NELFE – Negative elongation factor complex member E in Chlorocebus sabaeus

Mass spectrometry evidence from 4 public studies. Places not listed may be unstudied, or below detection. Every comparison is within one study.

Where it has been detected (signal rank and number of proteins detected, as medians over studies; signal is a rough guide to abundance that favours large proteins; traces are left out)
- Vero E6 cells | #3000 of 6100 (1 study)
- Vero E6 cells (Chlorocebus sabaeus with Severe acute respiratory syndrome coronavirus 2) | #2600 of 4400 (3 studies, 1200 to 3100)
- COS-7 cells | #4600 of 7900 (1 study)